Sus scrofa AKAP1 A-kinase anchoring protein 1

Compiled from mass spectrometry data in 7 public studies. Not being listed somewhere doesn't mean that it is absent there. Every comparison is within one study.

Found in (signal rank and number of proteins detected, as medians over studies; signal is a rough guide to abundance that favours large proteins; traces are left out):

- stomach fundus — #800 of 2400 (1 study)
- longissimus dorsi muscle — #1500 of 5100 (1 study)
- heart — #1100 of 2400 (1 study)
- liver — #2700 of 5600 (1 study)
- cecum — #2200 of 3500 (1 study)
- pancreatic ductal organoids — #3400 of 8300 (1 study)
- heart left ventricle — #2300 of 3500 (1 study)
- pancreas — #3400 of 6900 (1 study)

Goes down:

- 6 months vs 0 months old, large-body Lijiang pigs — longissimus dorsi muscle of large-body Lijiang pigs — 1.7× (n=3)
- 6 months vs 0 months old, small-body Lijiang pigs — longissimus dorsi muscle of small-body Lijiang pigs — 2.8× (n=3)